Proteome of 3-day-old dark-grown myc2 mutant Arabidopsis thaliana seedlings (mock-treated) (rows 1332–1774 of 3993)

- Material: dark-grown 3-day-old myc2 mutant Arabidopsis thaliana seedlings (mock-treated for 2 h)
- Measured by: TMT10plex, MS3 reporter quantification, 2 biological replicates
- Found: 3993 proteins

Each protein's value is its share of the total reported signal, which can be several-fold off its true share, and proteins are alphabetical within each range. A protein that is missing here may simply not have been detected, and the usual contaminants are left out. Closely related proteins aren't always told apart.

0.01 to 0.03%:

| symbol | protein name |
| --- | --- |
| AAC2 | ADP,ATP carrier protein 2, mitochondrial |
| AAE16 | Probable acyl-activating enzyme 16, chloroplastic |
| ABCG36 | ABC transporter G family member 36 |
| accD | Acetyl-coenzyme A carboxylase carboxyl transferase subunit beta, chloroplastic |
| AGD12 | ADP-ribosylation factor GTPase-activating protein AGD12 |
| AGD8 | Probable ADP-ribosylation factor GTPase-activating protein AGD8 |
| AHP3 | Histidine-containing phosphotransfer protein 3 |
| AIG2LB | AIG2-like protein B |
| AKHSDH1 | Bifunctional aspartokinase/homoserine dehydrogenase 1, chloroplastic |
| AKR2B | Ankyrin repeat domain-containing protein 2B |
| ALDH2B4 | Aldehyde dehydrogenase family 2 member B4, mitochondrial |
| ALS | Acetolactate synthase, chloroplastic |
| AMPD | AMP deaminase |
| APF2 | Aspartyl protease family protein 2 |
| APT1 | Adenine phosphoribosyltransferase 1, chloroplastic |
| APUM2 | Pumilio homolog 2 |
| ASD1 | Alpha-L-arabinofuranosidase 1 |
| ASE1 | Amidophosphoribosyltransferase 1, chloroplastic |
| ASE2 | Amidophosphoribosyltransferase 2, chloroplastic |
| ASPG1 | Protein ASPARTIC PROTEASE IN GUARD CELL 1 |
| At1g03680 | Thioredoxin M1, chloroplastic |
| At1g04190 | Tetratricopeptide repeat (TPR)-like superfamily protein |
| At1g04430 | Probable methyltransferase PMT8 |
| At1g04850 | ubiquitin-associated (UBA)/TS-N domain-containing protein |
| AT1G05320 | FUNCTIONS IN: molecular_function unknown |
| At1g05350 | Ubiquitin-like modifier-activating enzyme 5 |
| At1g06760 | Histone H1.1 |
| At1g13730 | Nuclear transport factor 2 (NTF2) family protein with RNA binding (RRM-RBD-RNP motifs) domain |
| At1g14650 | Probable splicing factor 3A subunit 1 |
| AT1G14710 | hydroxyproline-rich glycoprotein family protein |
| At1g16210 | unknown protein |
| AT1G16770 | unknown protein |
| At1g17620 | Late embryogenesis abundant (LEA) hydroxyproline-rich glycoprotein family |
| AT1G20225.1 | Thioredoxin superfamily protein |
| At1g21770 | Acyl-CoA N-acyltransferases (NAT) superfamily protein |
| At1g21900 | Transmembrane emp24 domain-containing protein p24delta5 |
| AT1G29250.1 | Alba DNA/RNA-binding protein |
| At1g29670 | GDSL esterase/lipase At1g29670 |
| AT1G30470 | SIT4 phosphatase-associated family protein |
| At1g31730 | AP-4 complex subunit epsilon |
| At1g43190 | Polypyrimidine tract-binding protein homolog 3 |
| At1g51650 | ATP synthase subunit epsilon, mitochondrial |
| At1g51730 | Ubiquitin-conjugating enzyme family protein |
| At1g60770 | Large ribosomal subunit protein mL101 (rPPR4) |
| At1g61730 | Probable transcription factor At1g61730 |
| At1g66680 | S-adenosyl-L-methionine-dependent methyltransferases superfamily protein |
| At1g67280 | Probable lactoylglutathione lyase, chloroplastic |
| AT1G73180 | Eukaryotic translation initiation factor eIF2A family protein |
| At1g73230 | Nascent polypeptide-associated complex subunit beta |
| AT1G74910.2 | ADP-glucose pyrophosphorylase family protein |
| At1g75280 | Isoflavone reductase homolog P3 |
| At1g75680 | Endoglucanase 10 |
| AT1G76140 | Prolyl oligopeptidase family protein |
| At1g77540 | Acetyltransferase At1g77540 |
| At1g77710 | Ubiquitin-fold modifier 1 |
| At2g03820 | nonsense-mediated mRNA decay NMD3 family protein |
| At2g05830 | Methylthioribose-1-phosphate isomerase |
| AT2G07360 | SH3 domain-containing protein |
| At2g18510 | RNA-binding (RRM/RBD/RNP motifs) family protein |
| At2g20060 | Ribosomal protein L4/L1 family |
| AT2G21250 | NAD(P)-linked oxidoreductase superfamily protein |
| AT2G21270 | ubiquitin fusion degradation 1 |
| At2g24280 | alpha/beta-Hydrolases superfamily protein |
| AT2G24420 | DNA repair ATPase-related |
| At2g25280 | Protein MEMO1 |
| At2g25430 | Putative clathrin assembly protein At2g25430 |
| At2g25950 | Protein of unknown function (DUF1000) |
| At2g30620 | Histone H1.2 |
| At2g31490 | unknown protein |
| AT2G34040 | Apoptosis inhibitory protein 5 (API5) |
| At2g35410 | RNA-binding (RRM/RBD/RNP motifs) family protein |
| At2g37230 | Large ribosomal subunit protein mL102 (rPPR5) |
| At2g37660 | Uncharacterized protein At2g37660, chloroplastic |
| At2g45640 | Histone deacetylase complex subunit SAP18 |
| At2g47250 | Probable pre-mRNA-splicing factor ATP-dependent RNA helicase DEAH3 |
| At3g02480 | Late embryogenesis abundant protein (LEA) family protein |
| At3g04470 | Ankyrin repeat family protein |
| AT3G04830 | Protein prenylyltransferase superfamily protein |
| AT3G06040 | Ribosomal protein L12/ ATP-dependent Clp protease adaptor protein ClpS family protein |
| AT3G07480.1 | 2Fe-2S ferredoxin-like superfamily protein |
| At3g07680 | Transmembrane emp24 domain-containing protein p24beta2 |
| AT3G11450.1 | DnaJ domain |
| At3g12390 | Nascent polypeptide-associated complex subunit alpha-like protein 1 |
| AT3G12670.1 | CTP synthase family protein |
| At3g15360 | Thioredoxin M4, chloroplastic |
| AT3G15410 | Leucine-rich repeat (LRR) family protein |
| AT3G16040 | Translation machinery associated TMA7 |
| AT3G16760 | Tetratricopeptide repeat (TPR)-like superfamily protein |
| At3g49601 | FUNCTIONS IN: molecular_function unknown |
| At3g51050 | FG-GAP repeat-containing protein |
| AT3G53750.1 | actin 3 |
| At3g59020 | Importin beta-like SAD2 homolog |
| AT3G59820.1 | LETM1-like protein |
| At3g61260 | Uncharacterized protein At3g61260 |
| AT3G61820.1 | Eukaryotic aspartyl protease family protein |
| At3g62810 | complex 1 family protein / LVR family protein |
| AT4G05400 | copper ion binding |
| At4g10480 | Nascent polypeptide-associated complex subunit alpha-like protein 4 |
| At4g13200 | Uncharacterized protein At4g13200, chloroplastic |
| At4g15610 | CASP-like protein 1D1 |
| At4g20830 | Berberine bridge enzyme-like 19 |
| At4g24330 | Protein of unknown function (DUF1682) |
| AT4G31080 | Protein of unknown function (DUF2296) |
| At4g32260 | ATPase, F0 complex, subunit B/B, bacterial/chloroplast |
| AT4G32930 | unknown protein |
| AT4G33625 | FUNCTIONS IN: molecular_function unknown |
| At4g33945 | ARM repeat superfamily protein |
| AT4G35360 | Pantothenate kinase |
| At4g35850 | Pentatricopeptide repeat-containing protein At4g35850, mitochondrial |
| At4g38370 | Phosphoglycerate mutase family protein |
| At4g38890 | tRNA-dihydrouridine(47) synthase [NAD(P)(+)]-like |
| At4g39880 | Ribosomal protein L23/L15e family protein |
| At5g01460 | LIMR family protein At5g01460 |
| AT5G05520.1 | Outer membrane OMP85 family protein |
| At5g06060 | Tropinone reductase homolog At5g06060 |
| AT5G08160 | serine/threonine protein kinase 3 |
| At5g10730 | NAD(P)-binding Rossmann-fold superfamily protein |
| At5g11280 | unknown protein |
| At5g11680 | FUNCTIONS IN: molecular_function unknown |
| At5g13030 | unknown protein |
| AT5G16280.2 | Tetratricopeptide repeat (TPR)-like superfamily protein |
| AT5G19140 | Aluminium induced protein with YGL and LRDR motifs |
| AT5G20950 | Glycosyl hydrolase family protein |
| AT5G21060 | Glyceraldehyde-3-phosphate dehydrogenase-like family protein |
| At5g24690 | Protein of unknown function (DUF3411) |
| At5g36230 | ARM repeat superfamily protein |
| AT5G38530.1 | tryptophan synthase beta type 2 |
| At5g38640 | NagB/RpiA/CoA transferase-like superfamily protein |
| At5g39410 | Probable mitochondrial saccharopine dehydrogenase-like oxidoreductase At5g39410 |
| AT5G40490.1 | RNA-binding (RRM/RBD/RNP motifs) family protein |
| AT5G42090.1 | Lung seven transmembrane receptor family protein |
| At5g42220 | Ubiquitin-like superfamily protein |
| At5g42850 | Thioredoxin-like protein Clot |
| At5g44320 | Eukaryotic translation initiation factor 3 subunit 7 (eIF-3) |
| At5g44380 | Berberine bridge enzyme-like 24 |
| At5g46420 | 16S rRNA processing protein RimM family |
| At5g47840 | Adenylate kinase 2, chloroplastic |
| At5g51010 | Rubredoxin-like superfamily protein |
| At5g53140 | Probable protein phosphatase 2C 76 |
| At5g53650 | unknown protein |
| At5g53850 | Probable bifunctional methylthioribulose-1-phosphate dehydratase/enolase-phosphatase E1 |
| At5g55960 | unknown protein |
| At5g58330 | Malate dehydrogenase [NADP], chloroplastic |
| At5g58490 | NAD(P)-binding Rossmann-fold superfamily protein |
| At5g63680 | Pyruvate kinase family protein |
| At5g64270 | splicing factor, putative |
| AT5G66530 | Galactose mutarotase-like superfamily protein |
| ATS1 | Glycerol-3-phosphate acyltransferase, chloroplastic |
| AVPL1/AVPL2 | Pyrophosphate-energized membrane proton pump 2 |
| AXR4 | Protein AUXIN RESPONSE 4 |
| AXS2 | UDP-D-apiose/UDP-D-xylose synthase 2 |
| BAG7 | BAG family molecular chaperone regulator 7 |
| BAM1 | Beta-amylase 1, chloroplastic |
| BFRUCT4 | Acid beta-fructofuranosidase 4, vacuolar |
| BGAL5 | Beta-galactosidase 5 |
| BGLU21 | Beta-glucosidase 21 |
| BIP1 | Heat shock 70 kDa protein BIP1 |
| BOLA1 | Protein BOLA1, chloroplastic |
| BPA1 | Binding partner of ACD11 1 |
| CAC3 | Acetyl-coenzyme A carboxylase carboxyl transferase subunit alpha, chloroplastic |
| CAND7 | Protein CANDIDATE G-PROTEIN COUPLED RECEPTOR 7 |
| CATHB2 | Cathepsin B-like protease 2 |
| CBC2/CBC1 | Serine/threonine-protein kinase 52 |
| CBSCBS2 | SNF1-related protein kinase regulatory subunit gamma-1-like |
| CDA1 | Cytidine deaminase 1 |
| CHLI2 | Magnesium-chelatase subunit ChlI-2, chloroplastic |
| CHLM | Magnesium protoporphyrin IX methyltransferase, chloroplastic |
| CINV1 | Alkaline/neutral invertase CINV1 |
| CKS2 | Cyclin-dependent kinases regulatory subunit 2 |
| CLPP6 | ATP-dependent Clp protease proteolytic subunit 6, chloroplastic |
| CLSC5 | Probable methyltransferase At1g29790 |
| CML14 | Probable calcium-binding protein CML14 |
| COG7 | Conserved oligomeric Golgi complex subunit 7 |
| CPK6/CPK5/CPK26 | Calcium-dependent protein kinase 6 |
| CRWN1 | Protein CROWDED NUCLEI 1 |
| CSE | Caffeoylshikimate esterase |
| CSN5A | COP9 signalosome complex subunit 5a |
| CSP4 | Cold shock domain-containing protein 4 |
| CSY2 | Citrate synthase 2, peroxisomal |
| CXE13 | Probable carboxylesterase 13 |
| CYP18-2 | Peptidyl-prolyl cis-trans isomerase CYP18-2 |
| CYP86A2 | Cytochrome P450 86A2 |
| CYS4 | Cysteine proteinase inhibitor 4 |
| DAPB1 | 4-hydroxy-tetrahydrodipicolinate reductase 1, chloroplastic |
| DELTA-OAT | Ornithine aminotransferase, mitochondrial |
| DIT2-1 | Dicarboxylate transporter 2.1, chloroplastic |
| DOG1 | Protein DELAY OF GERMINATION 1 |
| DRG1/DRG2 | Developmentally-regulated G-protein 1 |
| DRG3 | Developmentally-regulated G-protein 3 |
| DRP1C | Phragmoplastin DRP1C |
| DTX35 | Protein DETOXIFICATION 35 |
| E1-BETA-2/PDH-E1 BETA | Pyruvate dehydrogenase E1 component subunit beta-3, chloroplastic |
| ECR | Very-long-chain enoyl-CoA reductase |
| ECR1 | NEDD8-activating enzyme E1 catalytic subunit |
| EIF(ISO)4G2 | Eukaryotic translation initiation factor isoform 4G-2 |
| EIF4B1 | Eukaryotic translation initiation factor 4B1 |
| ELD1 | Glycosyltransferase-like KOBITO 1 |
| EM1 | Em-like protein GEA1 |
| EM6 | Em-like protein GEA6 |
| EML | Embryogenesis-like protein |
| ENO3 | Cytosolic enolase 3 |
| EPSIN1 | Clathrin interactor EPSIN 1 |
| ERD7 | Protein EARLY-RESPONSIVE TO DEHYDRATION 7, chloroplastic |
| ERDJ3B | DnaJ protein ERDJ3B |
| EXPA11 | Expansin-A11 |
| FFC | Signal recognition particle subunit SRP54, chloroplastic |
| FIB1/FIB2 | rRNA 2'-O-methyltransferase fibrillarin 1 |
| FKBP12 | Peptidyl-prolyl cis-trans isomerase FKBP12 |
| FKBP53 | Peptidyl-prolyl cis-trans isomerase FKBP53 |
| FLA2 | Fasciclin-like arabinogalactan protein 2 |
| FTSH3 | ATP-dependent zinc metalloprotease FTSH 3, mitochondrial |
| FTSH5/FTSH1 | ATP-dependent zinc metalloprotease FTSH 5, chloroplastic |
| FYPP3/FYPP1 | Phytochrome-associated serine/threonine-protein phosphatase 3 |
| GAD2 | Glutamate decarboxylase 2 |
| GAE6 | UDP-glucuronate 4-epimerase 6 |
| GAMMA-ADR | AP-1 complex subunit gamma-1 |
| GAMMACA3 | Gamma carbonic anhydrase 3, mitochondrial |
| GASA1 | Gibberellin-regulated protein 1 |
| GASA14 | Gibberellin-regulated protein 14 |
| GCP1 | Germination-specific cysteine protease 1 |
| GER1 | GDP-L-fucose synthase 1 |
| GER2 | Putative GDP-L-fucose synthase 2 |
| GID8 | Protein GID8 homolog |
| GLCNAC1PUT1/GLCNAC1PUT2 | UDP-N-acetylglucosamine diphosphorylase 1 |
| GLL23 | Inactive GDSL esterase/lipase-like protein 23 |
| GLN1-2 | Glutamine synthetase cytosolic isozyme 1-2 |
| GLN1-5 | Glutamine synthetase cytosolic isozyme 1-5 |
| GLX2-2 | Hydroxyacylglutathione hydrolase cytoplasmic |
| GPX2 | Probable glutathione peroxidase 2 |
| GSTF10 | Glutathione S-transferase F10 |
| GSTU26 | Glutathione S-transferase U26 |
| GSTU5 | Glutathione S-transferase U5 |
| GSTU7 | Glutathione S-transferase U7 |
| GWD3 | Phosphoglucan, water dikinase, chloroplastic |
| HAT | Zinc finger BED domain-containing protein DAYSLEEPER |
| HEME2 | Uroporphyrinogen decarboxylase 2, chloroplastic |
| HEXO1 | Beta-hexosaminidase 1 |
| HIR1/HIR2 | Hypersensitive-induced response protein 1 |
| HIR4 | Hypersensitive-induced response protein 4 |
| HISN2 | Histidine biosynthesis bifunctional protein hisIE, chloroplastic |
| HISN8 | Histidinol dehydrogenase, chloroplastic |
| HMGS | Hydroxymethylglutaryl-CoA synthase |
| HOL1 | Thiocyanate methyltransferase 1 |
| HSP70-16 | Heat shock 70 kDa protein 16 |
| HXK1 | Hexokinase-1 |
| I-2 | Protein phosphatase inhibitor 2 |
| IMDH2 | 3-isopropylmalate dehydrogenase 2, chloroplastic |
| IMPA4 | Importin subunit alpha-4 |
| IPSP | Metal-independent phosphoserine phosphatase |
| ITPK1 | Inositol-tetrakisphosphate 1-kinase 1 |
| JAL22 | Jacalin-related lectin 22 |
| KCS8/KCS16 | 3-ketoacyl-CoA synthase 8 |
| KIN13B | Kinesin-like protein KIN-13B |
| LACS2 | Long chain acyl-CoA synthetase 2 |
| LARP1A | La-related protein 1A |
| LGALDH | L-galactose dehydrogenase |
| LKR/SDH | Alpha-aminoadipic semialdehyde synthase |
| LOG8 | Cytokinin riboside 5'-monophosphate phosphoribohydrolase LOG8 |
| LSM7 | Sm-like protein LSM7 |
| LTP1 | Non-specific lipid-transfer protein 1 |
| LYSA1 | Diaminopimelate decarboxylase 1, chloroplastic |
| MAP70.1 | Microtubule-associated protein 70-1 |
| MBS2 | Protein METHYLENE BLUE SENSITIVITY 2 |
| MEFG2/MEFG1 | Elongation factor G-2, mitochondrial |
| Mge1 | GrpE protein homolog 1, mitochondrial |
| Mge2 | GrpE protein homolog 2, mitochondrial |
| MIC10 | MICOS complex subunit MIC10 |
| MIC60 | MICOS complex subunit MIC60, mitochondrial |
| MIRO1 | Mitochondrial Rho GTPase 1 |
| ML3 | MD-2-related lipid-recognition protein 3 |
| MLP34 | MLP-like protein 34 |
| MOR1 | Protein MOR1 |
| MOS11 | Protein MODIFIER OF SNC1 11 |
| MPK4 | Mitogen-activated protein kinase 4 |
| MRF3 | MA3 DOMAIN-CONTAINING TRANSLATION REGULATORY FACTOR 3 |
| MSI4 | WD-40 repeat-containing protein MSI4 |
| MSR2 | Protein MANNAN SYNTHESIS-RELATED 2 |
| MSRB9 | Peptide methionine sulfoxide reductase B9 |
| MSSP1 | Monosaccharide-sensing protein 1 |
| MVD1 | Diphosphomevalonate decarboxylase MVD1, peroxisomal |
| NAPRT1/NAPRT2 | Nicotinate phosphoribosyltransferase 1 |
| NPF1.2 | Protein NRT1/ PTR FAMILY 1.2 |
| NPSN11 | Novel plant SNARE 11 |
| NRPB1 | DNA-directed RNA polymerase II subunit RPB1 |
| NTF2A | Nuclear transport factor 2A |
| NUDT1 | Nudix hydrolase 1 |
| NUDT16 | Nudix hydrolase 16, mitochondrial |
| OEP64 | Outer envelope protein 64, chloroplastic |
| OEP80 | Outer envelope protein 80, chloroplastic |
| OPR3 | 12-oxophytodienoate reductase 3 |
| OSCA3.1 | Hyperosmolality-gated Ca2+ permeable channel 3.1 |
| OTU2 | OVARIAN TUMOR DOMAIN-containing deubiquitinating enzyme 2 |
| OVA3 | Glutamate--tRNA ligase, chloroplastic/mitochondrial |
| OVA9 | Glutamine--tRNA ligase, cytoplasmic |
| P4H4 | Probable prolyl 4-hydroxylase 4 |
| PA200 | Proteasome activator subunit 4 |
| PAP2 | Probable plastid-lipid-associated protein 2, chloroplastic |
| PATL4 | Patellin-4 |
| PBF1 | Proteasome subunit beta type-1 |
| PDC1 | Pyruvate decarboxylase 1 |
| PDC2 | Pyruvate decarboxylase 2 |
| PDF2.2 | Defensin-like protein 2 |
| PDIL5-4 | Protein disulfide-isomerase 5-4 |
| PDR2 | Probable manganese-transporting ATPase PDR2 |
| PDS5A | Sister chromatid cohesion protein PDS5 homolog A |
| PDS5C | Sister chromatid cohesion protein PDS5 homolog C |
| PECT1 | Ethanolamine-phosphate cytidylyltransferase |
| PERK1 | Proline-rich receptor-like protein kinase PERK1 |
| petA | Cytochrome f |
| PFD1 | Prefoldin subunit 1 |
| PFK7 | ATP-dependent 6-phosphofructokinase 7 |
| PFP-ALPHA2 | Pyrophosphate--fructose 6-phosphate 1-phosphotransferase subunit alpha 2 |
| PGMP | Phosphoglucomutase, chloroplastic |
| PH1 | Pleckstrin homology domain-containing protein 1 |
| PHYB | Phytochrome B |
| PILS5 | Protein PIN-LIKES 5 |
| PLAT2 | PLAT domain-containing protein 2 |
| PMD1 | Peroxisomal and mitochondrial division factor 1 |
| PME1 | Pectinesterase 1 |
| PMEI12 | Pectinesterase inhibitor 12 |
| PMK | Phosphomevalonate kinase, peroxisomal |
| PMRT15 | Protein arginine N-methyltransferase 1.5 |
| PNP2 | Polyribonucleotide nucleotidyltransferase 2, mitochondrial |
| PP2AA3 | Serine/threonine-protein phosphatase 2A 65 kDa regulatory subunit A gamma isoform |
| PP2AB1 | Serine/threonine protein phosphatase 2A 55 kDa regulatory subunit B alpha isoform |
| PPC3 | Phosphoenolpyruvate carboxylase 3 |
| PPC3-1.2 | Probable protein phosphatase 2C 20 |
| PPC4-2 | Probable protein phosphatase 2C 21 |
| PSBP1/PSBP2 | Oxygen-evolving enhancer protein 2-1, chloroplastic |
| PTEN2A | Phosphatidylinositol 3,4,5-trisphosphate 3-phosphatase and protein-tyrosine-phosphatase PTEN2A |
| PUB1 | Probable ubiquitin conjugation factor E4 |
| PUMY | Pseudouridine-5'-phosphate glycosidase |
| PUR2 | Phosphoribosylamine--glycine ligase, chloroplastic |
| PURA1 | Transcription factor Pur-alpha 1 |
| PUX11 | Plant UBX domain-containing protein 11 |
| PUX8 | Plant UBX domain-containing protein 8 |
| PVA22 | Vesicle-associated protein 2-2 |
| PYR1 | Abscisic acid receptor PYR1 |
| QCR9 | Cytochrome b-c1 complex subunit 9, mitochondrial |
| QUA2 | Probable pectin methyltransferase QUA2 |
| RAB18 | Dehydrin Rab18 |
| RABA2C | Ras-related protein RABA2c |
| RABB1C | Ras-related protein RABB1c |
| RABD2A | Ras-related protein RABD2a |
| RABD2C | Ras-related protein RABD2c |
| RABF1 | Ras-related protein RABF1 |
| RACK1C | Small ribosomal subunit protein RACK1x |
| RAF1.1 | Rubisco accumulation factor 1.1, chloroplastic |
| REC2 | Protein REDUCED CHLOROPLAST COVERAGE 2 |
| RER4 | Protein RETICULATA-RELATED 4, chloroplastic |
| RFC3 | Protein REGULATOR OF FATTY ACID COMPOSITION 3, chloroplastic |
| RGGA | RGG repeats nuclear RNA binding protein A |
| RGP2 | UDP-arabinopyranose mutase 2 |
| RH14 | DEAD-box ATP-dependent RNA helicase 14 |
| RHM3 | Trifunctional UDP-glucose 4,6-dehydratase/UDP-4-keto-6-deoxy-D-glucose 3,5-epimerase/UDP-4-keto-L-rhamnose-reductase RHM3 |
| RMD5 | Protein RMD5 homolog |
| RNP1 | Heterogeneous nuclear ribonucleoprotein 1 |
| RNS2 | Ribonuclease 2 |
| RNU1 | U1 small nuclear ribonucleoprotein 70 kDa |
| RPE | Ribulose-5-phosphate-3-epimerase, chloroplastic |
| RPI3 | Probable ribose-5-phosphate isomerase 3, chloroplastic |
| RPL10C | Large ribosomal subunit protein uL16x |
| RPL13 | Large ribosomal subunit protein uL13c |
| RPL13D | Large ribosomal subunit protein eL13x |
| RPL17A | Large ribosomal subunit protein uL22z |
| RPL19B | Large ribosomal subunit protein eL19z |
| rpl22 | Large ribosomal subunit protein uL22c |
| RPL24 | Large ribosomal subunit protein uL24c |
| RPL27C | Large ribosomal subunit protein eL27x |
| RPL31 | Large ribosomal subunit protein bL31c |
| RPL34 | Large ribosomal subunit protein bL34c |
| RPL36A | Large ribosomal subunit protein eL36z |
| RPL7AB | Large ribosomal subunit protein eL8y |
| RPL9 | Large ribosomal subunit protein bL9c |
| RPN8A/RPN8B | 26S proteasome non-ATPase regulatory subunit 7 homolog A |
| rpoB | DNA-directed RNA polymerase subunit beta |
| rps11 | Small ribosomal subunit protein uS11c |
| rps12-A | Small ribosomal subunit protein uS12cz/uS12cy |
| RPS27A/RPS27B | Small ribosomal subunit protein eS27z |
| RPS27D | Small ribosomal subunit protein eS27w |
| RPS9 | Small ribosomal subunit protein uS9c |
| RRA3 | Arabinosyltransferase RRA3 |
| RS41 | Serine/arginine-rich splicing factor RS41 |
| RUB2/RUB1/UBQ12 | Ubiquitin-NEDD8-like protein RUB2 |
| S-ACP-DES5/S-ACP-DES1 | Stearoyl-[acyl-carrier-protein] 9-desaturase 5, chloroplastic |
| SAE2 | SUMO-activating enzyme subunit 2 |
| SBT1.3 | Subtilisin-like protease SBT1.3 |
| SCPL25 | Serine carboxypeptidase-like 25 |
| SDH | Sorbitol dehydrogenase |
| SDP6 | Glycerol-3-phosphate dehydrogenase SDP6, mitochondrial |
| SE | Serrate RNA effector molecule |
| SEC23A | Protein transport protein SEC23 A |
| SEC24A | Protein transport protein SEC24 A |
| SEC6 | Exocyst complex component SEC6 |
| SEC8 | Exocyst complex component SEC8 |
| SKD1 | Protein SUPPRESSOR OF K(+) TRANSPORT GROWTH DEFECT 1 |
| SLD1 | Delta(8)-fatty-acid desaturase 1 |
| SLY1 | SEC1 family transport protein SLY1 |
| SMT1 | Cycloartenol-C-24-methyltransferase |
| SMT3 | 24-methylenesterol C-methyltransferase 3 |
| SNF4 | Sucrose nonfermenting 4-like protein |
| SNX1 | Sorting nexin 1 |
| SPT6 | Transcription elongation factor SPT6 homolog |
| SRF7 | Protein STRUBBELIG-RECEPTOR FAMILY 7 |
| SRK2A/SRK2B | Serine/threonine-protein kinase SRK2A |
| SRP19 | Signal recognition particle 19 kDa protein |
| SS1 | Starch synthase 1, chloroplastic/amyloplastic |
| STIC2 | Nucleoid-associated protein At2g24020, chloroplastic |
| STL2P | SEC12-like protein 2 |
| STT3B | Dolichyl-diphosphooligosaccharide--protein glycosyltransferase subunit STT3B |
| SUMO1 | Small ubiquitin-related modifier 1 |
| SUR1 | S-alkyl-thiohydroximate lyase SUR1 |
| SVR3 | Putative elongation factor TypA-like SVR3, chloroplastic |
| SYP121 | Syntaxin-121 |
| SYT1 | Synaptotagmin-1 |
| TET3 | Tetraspanin-3 |
| TFCA | Tubulin-folding cofactor A |
| TIM50 | Mitochondrial import inner membrane translocase subunit TIM50 |
| TL29 | Thylakoid lumenal 29 kDa protein, chloroplastic |
| TMN1 | Transmembrane 9 superfamily member 1 |
| TMN10 | Transmembrane 9 superfamily member 10 |
| TMN11 | Transmembrane 9 superfamily member 11 |
| TOL1 | TOM1-like protein 1 |
| TRS120 | Trafficking protein particle complex II-specific subunit 120 homolog |
| U2AF65A | Splicing factor U2af large subunit A |
| U2B'' | U2 small nuclear ribonucleoprotein B'' |
| UBP12 | Ubiquitin C-terminal hydrolase 12 |
| UCRY | Cytochrome b-c1 complex subunit 10, mitochondrial |
| UGT89C1 | Flavonol 7-O-rhamnosyltransferase |
| UPP | Uracil phosphoribosyltransferase, chloroplastic |
| UXS1 | UDP-glucuronic acid decarboxylase 1 |
| VDAC4 | Mitochondrial outer membrane protein porin 4 |
| VHA-c2/VHA-c4 | V-type proton ATPase subunit c2 |
| VHA-F | V-type proton ATPase subunit F |
| VIK | Serine/threonine-protein kinase VIK |
| VIPP1 | Membrane-associated protein VIPP1, chloroplastic |
| VPS26B/VPS26A | Vacuolar protein sorting-associated protein 26B |
| VPS51 | Vacuolar protein sorting-associated protein 51 homolog |
| VTE1 | Tocopherol cyclase, chloroplastic |
| VTE4 | Tocopherol O-methyltransferase, chloroplastic |
| WHY3 | Single-stranded DNA-binding protein WHY3, chloroplastic |
| XTH17 | Probable xyloglucan endotransglucosylase/hydrolase protein 17 |
| XTH31 | Xyloglucan endotransglucosylase/hydrolase protein 31 |